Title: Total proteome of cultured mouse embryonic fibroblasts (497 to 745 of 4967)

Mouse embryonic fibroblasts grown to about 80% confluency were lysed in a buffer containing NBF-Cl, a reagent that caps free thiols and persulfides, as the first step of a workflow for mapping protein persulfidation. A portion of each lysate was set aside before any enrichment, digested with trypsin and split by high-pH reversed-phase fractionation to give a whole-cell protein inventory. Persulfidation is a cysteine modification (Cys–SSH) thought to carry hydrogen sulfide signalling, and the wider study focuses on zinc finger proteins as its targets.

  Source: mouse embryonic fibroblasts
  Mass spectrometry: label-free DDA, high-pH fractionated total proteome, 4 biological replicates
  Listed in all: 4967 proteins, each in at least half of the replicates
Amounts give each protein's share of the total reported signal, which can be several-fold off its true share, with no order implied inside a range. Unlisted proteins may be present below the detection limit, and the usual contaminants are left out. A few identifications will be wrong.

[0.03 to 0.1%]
Gene name,Accession,Name
Abce1,P61222,ATP-binding cassette sub-family E member 1
Acaa1a,Q921H8,"3-ketoacyl-CoA thiolase A, peroxisomal"
Acp1,Q9D358,Low molecular weight phosphotyrosine protein phosphatase
Adk,P55264,Adenosine kinase
Aimp1,P31230,Aminoacyl tRNA synthase complex-interacting multifunctional protein 1
Akr1b1,P45376,Aldo-keto reductase family 1 member B1
Anp32a,O35381,Acidic leucine-rich nuclear phosphoprotein 32 family member A
Anxa8,O35640,Annexin A8
Api5,O35841,Apoptosis inhibitor 5
Ass1,P16460,Argininosuccinate synthase
Atp5f1c,Q91VR2,"ATP synthase F(1) complex subunit gamma, mitochondrial"
Atp5pd,Q9DCX2,"ATP synthase peripheral stalk subunit d, mitochondrial"
Atp5po,Q9DB20,"ATP synthase peripheral stalk subunit OSCP, mitochondrial"
Atp6v1a,P50516,V-type proton ATPase catalytic subunit A
Banf1,O54962,Barrier-to-autointegration factor
Btf3l4,Q9CQH7,Transcription factor BTF3 homolog 4
Capn2,O08529,Calpain-2 catalytic subunit
Capza1,P47753,F-actin-capping protein subunit alpha-1
Cluh,Q5SW19,Clustered mitochondria protein homolog
Col3a1,P08121,Collagen alpha-1(III) chain
Copb2,O55029,Coatomer subunit beta'
Cope,O89079,Coatomer subunit epsilon
Copg1,Q9QZE5,Coatomer subunit gamma-1
Dek,Q7TNV0,Protein DEK
Dpysl3,Q62188,Dihydropyrimidinase-related protein 3
Ehd1,Q9WVK4,EH domain-containing protein 1
Eif1,P48024,Eukaryotic translation initiation factor 1
Eif3e,P60229,Eukaryotic translation initiation factor 3 subunit E
Eif3g,Q9Z1D1,Eukaryotic translation initiation factor 3 subunit G
Epb41l2,O70318,Band 4.1-like protein 2
Fau,P62862,Ubiquitin-like FUBI-ribosomal protein eS30 fusion protein
Galk1,Q9R0N0,Galactokinase
H2az2,Q3THW5,Histone H2A.V
Hmox1,P14901,Heme oxygenase 1
Hsd17b4,P51660,Peroxisomal multifunctional enzyme type 2
Lbr,Q3U9G9,Delta(14)-sterol reductase LBR
Mapre1,Q61166,Microtubule-associated protein RP/EB family member 1
Me1,P06801,NADP-dependent malic enzyme
Mif,P34884,Macrophage migration inhibitory factor
Myadm,O35682,Myeloid-associated differentiation marker
Nasp,Q99MD9,Nuclear autoantigenic sperm protein
Nolc1,E9Q5C9,Nucleolar and coiled-body phosphoprotein 1
Nop2,Q922K7,28S rRNA (cytosine-C(5))-methyltransferase
Ola1,Q9CZ30,Obg-like ATPase 1
Pafah1b2,Q61206,Platelet-activating factor acetylhydrolase IB subunit alpha2
Park7,Q99LX0,Parkinson disease protein 7 homolog
Pcolce,Q61398,Procollagen C-endopeptidase enhancer 1
Pdlim5,Q8CI51,PDZ and LIM domain protein 5
Plod3,Q9R0E1,Multifunctional procollagen lysine hydroxylase and glycosyltransferase LH3
Pls3,Q99K51,Plastin-3
Prpf8,Q99PV0,Pre-mRNA-processing-splicing factor 8
Psma1,Q9R1P4,Proteasome subunit alpha type-1
Psma2,P49722,Proteasome subunit alpha type-2
Psma6,Q9QUM9,Proteasome subunit alpha type-6
Psmb2,Q9R1P3,Proteasome subunit beta type-2
Psmd14,O35593,26S proteasome non-ATPase regulatory subunit 14
Psmd4,O35226,26S proteasome non-ATPase regulatory subunit 4
Rad23b,P54728,UV excision repair protein RAD23 homolog B
Raly,Q64012,RNA-binding protein Raly
Rbm8a,Q9CWZ3,RNA-binding protein 8A
Rnh1,Q91VI7,Ribonuclease inhibitor
Rpl35a,O55142,Large ribosomal subunit protein eL33
Rps23,P62267,Small ribosomal subunit protein uS12
Ruvbl2,Q9WTM5,RuvB-like 2
Sarnp,Q9D1J3,SAP domain-containing ribonucleoprotein
Scamp1,Q8K021,Secretory carrier-associated membrane protein 1
Smarcc1,P97496,SWI/SNF complex subunit SMARCC1
Smc4,Q8CG47,Structural maintenance of chromosomes protein 4
Snrpd1,P62315,Small nuclear ribonucleoprotein Sm D1
Son,Q9QX47,Protein SON
Srrm1,Q52KI8,Serine/arginine repetitive matrix protein 1
Srsf3,P84104,Serine/arginine-rich splicing factor 3
Ssr1,Q9CY50,Translocon-associated protein subunit alpha
Ssrp1,Q08943,FACT complex subunit SSRP1
Tpp2,Q64514,Tripeptidyl-peptidase 2
Tra2a,Q6PFR5,Transformer-2 protein homolog alpha
Tra2b,P62996,Transformer-2 protein homolog beta
Tuba4a,P68368,Tubulin alpha-4A chain
Tubb4b,P68372,Tubulin beta-4B chain
Txndc5,Q91W90,Thioredoxin domain-containing protein 5
Ube2l3,P68037,Ubiquitin-conjugating enzyme E2 L3
Umps,P13439,Uridine 5'-monophosphate synthase
Vdac2,Q60930,Non-selective voltage-gated ion channel VDAC2
Vma21,Q78T54,Vacuolar ATPase assembly integral membrane protein Vma21
Vps35,Q9EQH3,Vacuolar protein sorting-associated protein 35
Zyx,Q62523,Zyxin

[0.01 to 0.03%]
Gene,Accession,Description
Abcf2,Q99LE6,ATP-binding cassette sub-family F member 2
Acaa2,Q8BWT1,"3-ketoacyl-CoA thiolase, mitochondrial"
Acadl,P51174,"Long-chain specific acyl-CoA dehydrogenase, mitochondrial"
Acadvl,P50544,"Very long-chain specific acyl-CoA dehydrogenase, mitochondrial"
Acat1,Q8QZT1,"Acetyl-CoA acetyltransferase, mitochondrial"
Actb,P60710,"Actin, cytoplasmic 1"
Actr1a,P61164,Alpha-centractin
Aimp2,Q8R010,Aminoacyl tRNA synthase complex-interacting multifunctional protein 2
Anp32e,P97822,Acidic leucine-rich nuclear phosphoprotein 32 family member E
Anxa7,Q07076,Annexin A7
Arcn1,Q5XJY5,Coatomer subunit delta
Arf4,P61750,ADP-ribosylation factor 4
Arl6ip5,Q8R5J9,PRA1 family protein 3
Arpc1b,Q9WV32,Actin-related protein 2/3 complex subunit 1B
Arpc3,Q9JM76,Actin-related protein 2/3 complex subunit 3
Arpc5,Q9CPW4,Actin-related protein 2/3 complex subunit 5
Atp2b2,Q9R0K7,Plasma membrane calcium-transporting ATPase 2
Bag6,Q9Z1R2,Large proline-rich protein BAG6
Bax,Q07813,Apoptosis regulator BAX
Bub3,Q9WVA3,Mitotic checkpoint protein BUB3
C1qbp,O35658,"Complement component 1 Q subcomponent-binding protein, mitochondrial"
Capza2,P47754,F-actin-capping protein subunit alpha-2
Ccdc6,D3YZP9,Coiled-coil domain-containing protein 6
Ccn2,P29268,CCN family member 2
Cdk7,Q03147,Cyclin-dependent kinase 7
Clic4,Q9QYB1,Chloride intracellular channel protein 4
Cnpy2,Q9QXT0,Protein canopy homolog 2
Colgalt1,Q8K297,Procollagen galactosyltransferase 1
Copa,Q8CIE6,Coatomer subunit alpha
Cops8,Q8VBV7,COP9 signalosome complex subunit 8
Cpne1,Q8C166,Copine-1
Cpsf6,Q6NVF9,Cleavage and polyadenylation specificity factor subunit 6
Crtap,Q9CYD3,Cartilage-associated protein
Csde1,Q91W50,Cold shock domain-containing protein E1
Cstb,Q62426,Cystatin-B
Cttn,Q60598,Src substrate cortactin
Dbn1,Q9QXS6,Drebrin
Ddx1,Q91VR5,ATP-dependent RNA helicase DDX1
Ddx17,Q501J6,Probable ATP-dependent RNA helicase DDX17
Ddx6,P54823,Probable ATP-dependent RNA helicase DDX6
Dis3,Q9CSH3,Exosome complex exonuclease RRP44
Dkc1,Q9ESX5,H/ACA ribonucleoprotein complex subunit DKC1
Dlst,Q9D2G2,"Dihydrolipoyllysine-residue succinyltransferase component of 2-oxoglutarate dehydrogenase complex, mitochondrial"
Dnmt1,P13864,DNA (cytosine-5)-methyltransferase 1
Dpp3,Q99KK7,Dipeptidyl peptidase 3
Dync1li1,Q8R1Q8,Cytoplasmic dynein 1 light intermediate chain 1
Ecpas,Q6PDI5,Proteasome adapter and scaffold protein ECM29
Eif1a,Q60872,Eukaryotic translation initiation factor 1A
Eif3i,Q9QZD9,Eukaryotic translation initiation factor 3 subunit I
Eif3j1,Q3UGC7,Eukaryotic translation initiation factor 3 subunit J-A
Eif5b,Q05D44,Eukaryotic translation initiation factor 5B
Elp3,Q9CZX0,Elongator complex protein 3
Esyt1,Q3U7R1,Extended synaptotagmin-1
Etfa,Q99LC5,"Electron transfer flavoprotein subunit alpha, mitochondrial"
Fbln2,P37889,Fibulin-2
Fh,P97807,"Fumarate hydratase, mitochondrial"
Fxr1,Q61584,RNA-binding protein FXR1
G3bp2,P97379,Ras GTPase-activating protein-binding protein 2
G6pdx,Q00612,Glucose-6-phosphate 1-dehydrogenase X
Gdi1,P50396,Rab GDP dissociation inhibitor alpha
Get3,O54984,ATPase GET3
Glipr2,Q9CYL5,Golgi-associated plant pathogenesis-related protein 1
Gls,D3Z7P3,"Glutaminase kidney isoform, mitochondrial"
Gpd2,Q64521,"Glycerol-3-phosphate dehydrogenase, mitochondrial"
Gstp1,P19157,Glutathione S-transferase P 1
Hadha,Q8BMS1,"Trifunctional enzyme subunit alpha, mitochondrial"
Hadhb,Q99JY0,"Trifunctional enzyme subunit beta, mitochondrial"
Hars1,Q61035,"Histidine--tRNA ligase, cytoplasmic"
Hdgf,P51859,Hepatoma-derived growth factor
Hnrnph2,P70333,Heterogeneous nuclear ribonucleoprotein H2
Hnrnpul2,Q00PI9,Heterogeneous nuclear ribonucleoprotein U-like protein 2
Hspa1a,Q61696,Heat shock 70 kDa protein 1A
Hspg2,Q05793,Basement membrane-specific heparan sulfate proteoglycan core protein
Ide,Q9JHR7,Insulin-degrading enzyme
Idh2,P54071,"Isocitrate dehydrogenase [NADP], mitochondrial"
Ilf2,Q9CXY6,Interleukin enhancer-binding factor 2
Ilf3,Q9Z1X4,Interleukin enhancer-binding factor 3
Immt,Q8CAQ8,MICOS complex subunit Mic60
Ipo9,Q91YE6,Importin-9
Itga5,P11688,Integrin alpha-5
Jpt2,Q6PGH2,Jupiter microtubule associated homolog 2
Lap3,Q9CPY7,Cytosol aminopeptidase
Lpp,Q8BFW7,Lipoma-preferred partner homolog
Lrrfip1,Q3UZ39,Leucine-rich repeat flightless-interacting protein 1
Lsm2,O35900,U6 snRNA-associated Sm-like protein LSm2
Luc7l2,Q7TNC4,Putative RNA-binding protein Luc7-like 2
Manf,Q9CXI5,Mesencephalic astrocyte-derived neurotrophic factor
Mlec,Q6ZQI3,Malectin
Mrpl12,Q9DB15,Large ribosomal subunit protein bL12m
Mthfd1l,Q3V3R1,"Monofunctional C1-tetrahydrofolate synthase, mitochondrial"
Mthfd2,P18155,"Bifunctional methylenetetrahydrofolate dehydrogenase/cyclohydrolase, mitochondrial"
Mvp,Q9EQK5,Major vault protein
Myl9,Q9CQ19,Myosin regulatory light polypeptide 9
Naa15,Q80UM3,"N-alpha-acetyltransferase 15, NatA auxiliary subunit"
Nap1l4,Q78ZA7,Nucleosome assembly protein 1-like 4
Nes,Q6P5H2,Nestin
Niban2,Q8R1F1,Protein Niban 2
Npepps,Q11011,Puromycin-sensitive aminopeptidase
Nsfl1c,Q9CZ44,NSFL1 cofactor p47
Nup93,Q8BJ71,Nuclear pore complex protein Nup93
Ociad1,Q9CRD0,OCIA domain-containing protein 1
Oxct1,Q9D0K2,"Succinyl-CoA:3-ketoacid coenzyme A transferase 1, mitochondrial"
Pak2,Q8CIN4,Serine/threonine-protein kinase PAK 2
Palld,Q9ET54,Palladin
Pdap1,Q3UHX2,28 kDa heat- and acid-stable phosphoprotein
Pdcd11,Q6NS46,Protein RRP5 homolog
Pdcd6ip,Q9WU78,Programmed cell death 6-interacting protein
Pdha1,P35486,"Pyruvate dehydrogenase E1 component subunit alpha, somatic form, mitochondrial"
Pdhb,Q9D051,"Pyruvate dehydrogenase E1 component subunit beta, mitochondrial"
Pes1,Q9EQ61,Pescadillo homolog
Pitpna,P53810,Phosphatidylinositol transfer protein alpha isoform
Ppp1cb,P62141,Serine/threonine-protein phosphatase PP1-beta catalytic subunit
Ppp2r2a,Q6P1F6,Serine/threonine-protein phosphatase 2A 55 kDa regulatory subunit B alpha isoform
Prdx4,O08807,Peroxiredoxin-4
Prkar1a,Q9DBC7,cAMP-dependent protein kinase type I-alpha regulatory subunit
Prpf19,Q99KP6,Pre-mRNA-processing factor 19
Psmc4,P54775,26S proteasome regulatory subunit 6B
Psmd5,Q8BJY1,26S proteasome non-ATPase regulatory subunit 5
Psme3,P61290,Proteasome activator complex subunit 3
Pspc1,Q8R326,Paraspeckle component 1
Qars1,Q8BML9,Glutamine--tRNA ligase
Rab18,P35293,Ras-related protein Rab-18
Rdx,P26043,Radixin
Rpl22l1,Q9D7S7,Ribosomal protein eL22-like 1
Rrm1,P07742,Ribonucleoside-diphosphate reductase large subunit
Rsu1,Q01730,Ras suppressor protein 1
Rtcb,Q99LF4,RNA-splicing ligase RtcB homolog
Sae1,Q9R1T2,SUMO-activating enzyme subunit 1
Septin9,Q80UG5,Septin-9
Smarca5,Q91ZW3,SWI/SNF-related matrix-associated actin-dependent regulator of chromatin subfamily A member 5
Smarcc2,Q6PDG5,SWI/SNF complex subunit SMARCC2
Smg5,Q6ZPY2,Nonsense-mediated mRNA decay factor SMG5
Snrnp200,Q6P4T2,U5 small nuclear ribonucleoprotein 200 kDa helicase
Snw1,Q9CSN1,SNW domain-containing protein 1
Srprb,P47758,Signal recognition particle receptor subunit beta
Srrm2,Q8BTI8,Serine/arginine repetitive matrix protein 2
Srsf5,O35326,Serine/arginine-rich splicing factor 5
Srsf7,Q8BL97,Serine/arginine-rich splicing factor 7
Ssb,P32067,Lupus La protein homolog
Stt3a,P46978,Dolichyl-diphosphooligosaccharide--protein glycosyltransferase subunit STT3A
Supt16h,Q920B9,FACT complex subunit SPT16
Surf4,Q64310,Surfeit locus protein 4
Tfrc,Q62351,Transferrin receptor protein 1
Thoc6,Q5U4D9,THO complex subunit 6 homolog
Tmem43,Q9DBS1,Transmembrane protein 43
Top2a,Q01320,DNA topoisomerase 2-alpha
Trmt112,Q9DCG9,Multifunctional methyltransferase subunit TRM112-like protein
Trmt5,Q9D0C4,tRNA (guanine(37)-N(1))-methyltransferase
Tsn,Q62348,Translin
Twf1,Q91YR1,Twinfilin-1
Ube2c,Q9D1C1,Ubiquitin-conjugating enzyme E2 C
Ubqln2,Q9QZM0,Ubiquilin-2
Ubxn1,Q922Y1,UBX domain-containing protein 1
Ugdh,O70475,UDP-glucose 6-dehydrogenase
Upf1,Q9EPU0,Regulator of nonsense transcripts 1
Uqcrc1,Q9CZ13,"Cytochrome b-c1 complex subunit 1, mitochondrial"
Uqcrc2,Q9DB77,"Cytochrome b-c1 complex subunit 2, mitochondrial"
Vat1,Q62465,Synaptic vesicle membrane protein VAT-1 homolog
Vbp1,P61759,Prefoldin subunit 3
Wiz,O88286,Protein Wiz
Xpo5,Q924C1,Exportin-5
Yars1,Q91WQ3,"Tyrosine--tRNA ligase, cytoplasmic"
Zmpste24,Q80W54,CAAX prenyl protease 1 homolog